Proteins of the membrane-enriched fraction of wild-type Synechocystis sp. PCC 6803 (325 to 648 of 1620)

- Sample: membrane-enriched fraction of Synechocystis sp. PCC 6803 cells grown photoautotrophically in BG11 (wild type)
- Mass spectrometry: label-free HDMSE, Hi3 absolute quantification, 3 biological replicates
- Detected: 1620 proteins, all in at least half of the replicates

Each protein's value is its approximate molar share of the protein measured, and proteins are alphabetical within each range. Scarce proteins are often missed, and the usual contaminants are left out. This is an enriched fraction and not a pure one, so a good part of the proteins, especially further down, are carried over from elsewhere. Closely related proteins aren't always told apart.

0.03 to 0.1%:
Gene,Protein
accC,Biotin carboxylase
acsA,Acetyl-coenzyme A synthetase
amiA,N-acetylmuramoyl-L-alanine amidase
apt,Adenine phosphoribosyltransferase
argB,Acetylglutamate kinase
argC,N-acetyl-gamma-glutamyl-phosphate reductase
argD,Acetylornithine aminotransferase
argH,Argininosuccinate lyase
argJ,Arginine biosynthesis bifunctional protein ArgJ
argZ,Bifunctional arginine dihydrolase/ornithine cyclodeaminase ArgZ
aroB,3-dehydroquinate synthase
aroC,Chorismate synthase
asd,Aspartate-semialdehyde dehydrogenase
asnS,Asparagine--tRNA ligase
bfrB,Bacterioferritin BfrB
bipA,Large ribosomal subunit assembly factor BipA
carA,Carbamoyl phosphate synthase small chain
ccaA,Carbonic anhydrase
chlH,Mg-chelatase subunit ChlH
chlM,Magnesium-protoporphyrin O-methyltransferase
clpB2,Chaperone protein ClpB 2
clpP2,ATP-dependent Clp protease proteolytic subunit 2
cmpC,Bicarbonate transport ATP-binding protein CmpC
cpcS1,Chromophore lyase CpcS/CpeS 1
cpcT,Chromophore lyase CpcT/CpeT
crhR,RNA helicase CrhR
crtE,Geranylgeranyl pyrophosphate synthase
dapB,4-hydroxy-tetrahydrodipicolinate reductase
dapF,Diaminopimelate epimerase
ddl,D-alanine--D-alanine ligase
degT,Pleiotropic regulatory protein
dnaJ1,Chaperone protein DnaJ 1
dnaK1,Chaperone protein dnaK1
dnaN,Beta sliding clamp
dxr,1-deoxy-D-xylulose 5-phosphate reductoisomerase
dxs,1-deoxy-D-xylulose-5-phosphate synthase
efp,Elongation factor P
fabF,3-oxoacyl-[acyl-carrier-protein] synthase 2
fabG,3-oxoacyl-[acyl-carrier-protein] reductase
ffh,Signal recognition particle protein
folB,Probable dihydroneopterin aldolase
fusB,Elongation factor G 2
futA1,Iron uptake protein A1
gad,Glutamate decarboxylase
gap1,Glyceraldehyde-3-phosphate dehydrogenase 1
glgA1,Glycogen synthase 1
glgA2,Probable glycogen synthase 2
glgC,Glucose-1-phosphate adenylyltransferase
glgP,Alpha-1_4 glucan phosphorylase
glmS,Glutamine--fructose-6-phosphate aminotransferase [isomerizing]
glnH,Glutamine-binding periplasmic protein/glutamine transport system permease protein
gltA,Citrate synthase
gltB,Ferredoxin-dependent glutamate synthase 1
gltD,NADH-glutamate synthase small subunit
gltS,Ferredoxin-dependent glutamate synthase 2
gltX,Glutamate--tRNA ligase
glyS,Glycine--tRNA ligase beta subunit
gpsA,Glycerol-3-phosphate dehydrogenase [NAD(P)+]
gpx1,Hydroperoxy fatty acid reductase gpx1
groES,Co-chaperonin GroES
gspE,General secretion pathway protein E
gst,Glutathione S-transferase
guaB,IMP dehydrogenase subunit
gumB,GumB protein
gyrA,DNA gyrase subunit A
hdrB,Heterodisulfide reductase subunit B
hemA,Glutamyl-tRNA reductase
hemH,Ferrochelatase
hhoA,Putative serine protease HhoA
hisA,1-(5-phosphoribosyl)-5-[(5-phosphoribosylamino)methylideneamino] imidazole-4-carboxamide isomerase
hisD,Histidinol dehydrogenase
hisZ,ATP phosphoribosyltransferase regulatory subunit
hliD,High light-inducible protein HliD
hoxF,Hydrogenase subunit
icd,Isocitrate dehydrogenase [NADP]
ileS,Isoleucine--tRNA ligase
ilvB,Acetolactate synthase
ilvD,Dihydroxy-acid dehydratase
ilvG,Acetolactate synthase
infA,Translation initiation factor IF-1
leuA,2-isopropylmalate synthase
leuB,3-isopropylmalate dehydrogenase
leuC,3-isopropylmalate dehydratase large subunit
leuS,Leucine--tRNA ligase
lig,DNA ligase
livG,High-affinity branched-chain amino acid transport ATP-binding protein
lpdA,Dihydrolipoyl dehydrogenase
lpxD,UDP-3-O-acylglucosamine N-acyltransferase
mcpA,Methyl-accepting chemotaxis protein
metH,Methionine synthase
mrgA,Protein MrgA
mrp,Iron-sulfur cluster carrier protein
msrA2,Peptide methionine sulfoxide reductase MsrA 2
murE,"UDP-N-acetylmuramoyl-L-alanyl-D-glutamate--2,6-diaminopimelate ligase"
murF,UDP-N-acetylmuramoyl-tripeptide--D-alanyl-D-alanine ligase
natB,Periplasmic binding protein of ABC transporter for natural amino acids
ndhM,NAD(P)H-quinone oxidoreductase subunit M
nhaS1,Low-affinity Na(+)/H(+) antiporter NhaS1
nhaS3,High-affinity Na(+)/H(+) antiporter NhaS3
nrtB,Nitrate import permease protein NrtB
nusB,Transcription antitermination protein NusB
nusG,Transcription termination/antitermination protein NusG
pds,Phytoene dehydrogenase
pepA,Probable cytosol aminopeptidase
pfkA1,ATP-dependent 6-phosphofructokinase 1
pgi,Glucose-6-phosphate isomerase
pgl,6-phosphogluconolactonase
phb,Prohibitin
pheS,Phenylalanine--tRNA ligase alpha subunit
pilM,Membrane protein
ppc,Phosphoenolpyruvate carboxylase
prlC,Oligopeptidase A
proS,Proline--tRNA ligase
prs,Ribose-phosphate pyrophosphokinase
psb34,Photosystem II assembly protein Psb34
psbP,CyanoP
pstB1,Phosphate import ATP-binding protein PstB 1
purC,Phosphoribosylaminoimidazole-succinocarboxamide synthase
purF,Amidophosphoribosyltransferase
purL,Phosphoribosylformylglycinamidine synthase subunit PurL
putA,Delta-1-pyrroline-5-carboxylate dehydrogenase
pyrG,CTP synthase
pyrH,Uridylate kinase
rbcR,Probable RuBisCO transcriptional regulator
rbpA,Putative RNA-binding protein RbpA
recA,Protein RecA
rnd,Ribonuclease D
rne,Ribonuclease E
rpe,Ribulose-phosphate 3-epimerase
rplT,Large ribosomal subunit protein bL20
rpmG,Large ribosomal subunit protein bL33
rpsO,Small ribosomal subunit protein uS15
rpsS,Small ribosomal subunit protein uS19
rpsU,Small ribosomal subunit protein bS21
rre1,Response regulator Rre1
rub,Rubredoxin
secY,Protein translocase subunit SecY
sigA,RNA polymerase sigma factor SigA
sll0038,PatA subfamily
sll0039,CheY subfamily
sll0086,Putative arsenical pump-driving ATPase
sll0103,Uncharacterized protein sll0103
sll0108,Putative ammonium transporter sll0108
sll0163,Uncharacterized WD repeat-containing protein sll0163
sll0175,Putative ORF1
sll0180,Sll0180 protein
sll0185,Sll0185 protein
sll0318,Sll0318 protein
sll0319,Sll0319 protein
sll0408,Putative thylakoid lumen peptidyl-prolyl cis-trans isomerase sll0408
sll0456,Sll0456 protein
sll0553,Sll0553 protein
sll0558,Ycf53-like protein
sll0565,Sll0565 protein
sll0735,Sll0735 protein
sll0755,Putative peroxiredoxin sll0755
sll0788,Sll0788 protein
sll0830,Elongation factor G-like protein
sll0837,Sll0837 protein
sll0887,Sll0887 protein
sll1033,Sll1033 protein
sll1053,Sll1053 protein
sll1217,Sll1217 protein
sll1242,Uncharacterized methyltransferase sll1242
sll1296,CheA like protein
sll1306,Sll1306 protein
sll1307,Sll1307 protein
sll1380,Sll1380 protein
sll1381,Sll1381 protein
sll1384,Sll1384 protein
sll1526,Uncharacterized protein sll1526
sll1530,Sll1530 protein
sll1663,Sll1663 protein
sll1757,Sll1757 protein
sll1762,Sll1762 protein
sll1825,Aklaviketone reductase
sll1837,Sll1837 protein
sll1913,Sll1913 protein
sll1961,Sll1961 protein
sll1979,Sll1979 protein
sll2002,Sll2002 protein
sll7086,Uncharacterized protein
sll7089,CRISPR-associated RAMP Cmr3
slr0021,Putative protease slr0021
slr0038,Slr0038 protein
slr0039,Uncharacterized protein slr0039
slr0049,Carboxyaminopropylagmatine dehydrogenase
slr0074,Iron-sulfur cluster assembly SufBD family protein slr0074
slr0106,Slr0106 protein
slr0147,Slr0147 protein
slr0149,Slr0149 protein
slr0151,Slr0151 protein
slr0193,RNA-binding protein
slr0208,Peptidylprolyl isomerase
slr0369,Cation or drug efflux system protein
slr0431,Slr0431 protein
slr0453,Probable phosphoketolase
slr0503,Ycf66-like protein
slr0591,Ribonucleoside-diphosphate reductase subunit beta
slr0606,Slr0606 protein
slr0607,Slr0607 protein
slr0609,47 kD protein
slr0637,Slr0637 protein
slr0677,Putative biopolymer transport protein ExbB-like 2
slr0729,Thylakoid-associated protein slr0729
slr0731,Slr0731 protein
slr0769,Slr0769 protein
slr0821,Putative sulfur carrier protein slr0821
slr0863,Metalloprotease slr0863
slr0869,Slr0869 protein
slr0876,Slr0876 protein
slr0909,Slr0909 protein
slr0923,Probable small ribosomal subunit protein cS23
slr0942,Aldo/keto reductase slr0942
slr0948,Slr0948 protein
slr0962,Slr0962 protein
slr1033,Slr1033 protein
slr1042,CheY subfamily
slr1097,Slr1097 protein
slr1104,Slr1104 protein
slr1110,Slr1110 protein
slr1139,Thioredoxin-like protein slr1139
slr1205,Ferredoxin component
slr1220,Slr1220 protein
slr1272,Slr1272 protein
slr1276,Slr1276 protein
slr1299,UDP-glucose 6-dehydrogenase
slr1322,Metalloprotease slr1322
slr1342,Slr1342 protein
slr1467,Precorrin isomerase
slr1470,Slr1470 protein
slr1513,Membrane-associated protein slr1513
slr1590,Slr1590 protein
slr1609,Long-chain-fatty-acid CoA ligase
slr1624,Slr1624 protein
slr1702,Slr1702 protein
slr1735,ABC transporter
slr1742,Slr1742 protein
slr1794,Slr1794 protein
slr1853,Slr1853 protein
slr1923,Slr1923 protein
slr1926,Slr1926 protein
slr1949,Thylakoid membrane protein slr1949
slr1962,Slr1962 protein
slr2144,Slr2144 protein
sphX,Protein SphX
ssb,Single-stranded DNA-binding protein 1
ssl0294,UPF0426 protein ssl0294
ssl0352,Ssl0352 protein
ssl3364,Ssl3364 protein
ssr1528,Ssr1528 protein
ssr2061,Probable glutaredoxin ssr2061
thf1,Protein Thf1
thrS,Threonine--tRNA ligase
topA,DNA topoisomerase 1
trpB,Tryptophan synthase beta chain
trpS,Tryptophan--tRNA ligase
upp,Uracil phosphoribosyltransferase
ycf3,Photosystem I assembly protein Ycf3
ycf37,Ycf37 gene product
zam,Acetazolamide conferring resistance protein zam

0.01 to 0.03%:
Symbol,Name
ape2,Aminopeptidase
aroA,3-phosphoshikimate 1-carboxyvinyltransferase
chlD,Magnesium-chelatase subunit ChlD
dnaK3,Chaperone protein dnaK3
fabH,Beta-ketoacyl-[acyl-carrier-protein] synthase III
fda,Fructose-bisphosphate aldolase class 1
folD,Bifunctional protein FolD
gcvT,Aminomethyltransferase
gdh,Glucose dehydrogenase
ggpS,Glucosylglycerol-phosphate synthase
glcE,Glycolate oxidase subunit GlcE
glmU,Bifunctional protein GlmU
glyQ,Glycine--tRNA ligase alpha subunit
kaiB1,Circadian clock oscillator protein KaiB1
kaiC1,Circadian clock oscillator protein KaiC 1
lysA,Diaminopimelate decarboxylase
lysC,Aspartate kinase
lysS,Lysine--tRNA ligase
moxR,MoxR protein
murC,UDP-N-acetylmuramate--L-alanine ligase
ndbB,Demethylphylloquinone reductase NdbB
ntcA,Global nitrogen regulator
petE,Plastocyanin
petG,Cytochrome b6-f complex subunit 5
pntA,Pyridine nucleotide transhydrogenase alpha subunit
proA1,Gamma-glutamyl phosphate reductase 1
psbU,Photosystem II extrinsic protein U
rpsT,Small ribosomal subunit protein bS20
sll0445,Sll0445 protein
sll0446,Sll0446 protein
sll0487,Sll0487 protein
sll0936,Uncharacterized protein sll0936
sll1292,CheY subfamily
sll1456,Sll1456 protein
sll1528,Sll1528 protein
sll1769,Thylakoid protein sll1769
sll7085,CRISPR type III-associated protein domain-containing protein
slr0006,Slr0006 protein
slr0076,Iron-sulfur cluster assembly SufBD family protein slr0076
slr0322,CheA like protein
slr0613,Slr0613 protein
slr0678,Putative biopolymer transport protein ExbD
slr0755,Slr0755 protein
slr0864,ABC transporter
slr0907,Slr0907 protein
slr0924,Slr0924 protein
slr1103,Slr1103 protein
slr1334,Slr1334 protein
slr1540,Slr1540 protein
slr1717,Uncharacterized protein slr1717
slr1796,Thylakoid membrane protein slr1796
slr1846,Uncharacterized monothiol glutaredoxin ycf64-like
slr1854,Slr1854 protein
slr2070,Slr2070 protein
slr6102,Type I restriction enzyme R Protein
speA2,Biosynthetic arginine decarboxylase 2
spoIID,Sporulation protein SpoIID
ssl2296,Putative pterin-4-alpha-carbinolamine dehydratase
tpiA,Triosephosphate isomerase
tyrS,Tyrosine--tRNA ligase
vipp1,Membrane-associated protein Vipp1
ycf39,Photosystem II assembly factor Ycf39
ymxG,Processing protease